C6SZR4, glutathione transferase, Glycine max

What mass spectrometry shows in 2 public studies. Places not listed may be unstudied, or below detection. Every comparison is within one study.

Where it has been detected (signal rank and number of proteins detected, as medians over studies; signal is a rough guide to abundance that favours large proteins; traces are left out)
- radicle [#620 of 3100 (1 study)]
- root [#1300 of 5500 (1 study)]

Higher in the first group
- roots including hypocotyl of 4-day-old soybean seedlings, cultivar Enrei | flooding (2 days) vs non-flooded, in wild type | 1.7× (n=3)